**Electrical stimulation and the secretome of human adipose-derived mesenchymal stem cells**

Human adipose-derived mesenchymal stem cells seeded on stainless-steel plates received pulsed electrical stimulation (0.3 V, 5 ms pulses at 100 Hz for 2 h), using the plate as the working electrode and a platinum counter electrode. Unstimulated cells were kept on the same kind of plates. Afterwards both were washed and kept in serum-free medium for 72 h, and the secreted proteins in the medium were compared. The stimulation was intended to boost the cells' pro-angiogenic paracrine activity.

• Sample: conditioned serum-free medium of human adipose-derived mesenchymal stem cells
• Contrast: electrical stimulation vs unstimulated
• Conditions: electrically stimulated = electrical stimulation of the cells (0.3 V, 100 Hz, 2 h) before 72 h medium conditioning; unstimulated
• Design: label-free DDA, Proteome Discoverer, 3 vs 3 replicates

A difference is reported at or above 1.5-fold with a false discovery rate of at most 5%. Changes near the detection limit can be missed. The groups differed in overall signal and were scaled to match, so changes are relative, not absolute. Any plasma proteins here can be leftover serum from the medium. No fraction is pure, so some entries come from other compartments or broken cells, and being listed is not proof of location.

Of 266 proteins tested, 3 were higher and 8 lower in “electrically stimulated” than in “unstimulated”.

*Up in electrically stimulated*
Gene,Fold,Same direction in
CD59,11-fold,3/3
STC2,2-fold,3/3
TMSB10,1.8-fold,3/3

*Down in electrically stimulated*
Gene name,Fold,Same direction in
AK2,3.4-fold,3/3
BGN,3-fold,3/3
DCN,2.5-fold,3/3
ATRN,2.5-fold,3/3
S100A11,2.4-fold,3/3
COTL1,1.8-fold,3/3
LAMA2,1.8-fold,3/3
YWHAE,1.6-fold,3/3

The complement regulator CD59 shows by far the largest rise. The small leucine-rich proteoglycans biglycan and decorin fall, along with the basement-membrane laminin alpha-2. All cells come from a single commercial donor line, so the changes reflect one genetic background.